**Daphnia magna APZ42_016150 – Calcium/calmodulin-dependent protein kinase kinase**

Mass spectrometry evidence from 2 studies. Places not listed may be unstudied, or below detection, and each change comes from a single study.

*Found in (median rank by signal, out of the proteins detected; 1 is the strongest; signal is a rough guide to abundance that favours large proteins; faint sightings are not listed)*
  whole organism: no. 600 of 2300 (1 study)
  whole body: no. 1100 of 4400 (1 study)
  gut: no. 1300 of 5000 (1 study)